ABC transporter domain-containing protein (LOC100806865) in Glycine max [I1LZP7]

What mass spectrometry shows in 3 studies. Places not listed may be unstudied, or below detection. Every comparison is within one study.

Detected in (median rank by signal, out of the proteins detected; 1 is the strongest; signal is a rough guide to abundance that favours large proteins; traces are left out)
leaf; no. 1700 of 7200 (1 study)
seed; no. 1700 of 3500 (1 study)
root; no. 2400 of 5500 (1 study)